Danio rerio cox5ba, Cytochrome c oxidase subunit 5B, mitochondrial

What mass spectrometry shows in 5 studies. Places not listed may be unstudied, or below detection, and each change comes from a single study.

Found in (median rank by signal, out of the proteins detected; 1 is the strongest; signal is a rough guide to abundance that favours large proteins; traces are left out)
- medulla oblongata — no. 92 of 580 (1 study)
- tectum and habenula — no. 110 of 720 (1 study)
- telencephalon — no. 190 of 700 (1 study)
- heart atrium — no. 320 of 830 (1 study)
- larva — no. 1300 of 6000 (1 study)
- liver — no. 1500 of 5200 (1 study)
- sperm — no. 1600 of 4700 (1 study)